**Tau P301L versus wild-type Tau interaction partners in human iPSC-derived neurons**

Human iPSC-derived neurons expressed either wild-type tau or the aggregation-prone frontotemporal dementia mutant P301L, each with a 3xFLAG tag, and tau complexes were isolated on anti-FLAG beads. The comparison asks whether the P301L mutation in the microtubule-binding region alters which proteins associate with tau.

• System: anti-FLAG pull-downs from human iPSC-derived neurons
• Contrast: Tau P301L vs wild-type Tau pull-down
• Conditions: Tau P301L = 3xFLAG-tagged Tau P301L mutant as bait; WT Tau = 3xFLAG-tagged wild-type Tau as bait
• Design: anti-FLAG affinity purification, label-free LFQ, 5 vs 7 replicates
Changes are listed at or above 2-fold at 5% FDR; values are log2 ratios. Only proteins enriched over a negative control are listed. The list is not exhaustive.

Of 886 proteins tested, 1 was higher and none lower in “Tau P301L” than in “WT Tau”.

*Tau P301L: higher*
• RNA-binding protein 3 (RBM3) [P98179] | +1.1

RBM3, a cold-inducible RNA-binding protein, is recovered more with the P301L mutant, by about twofold.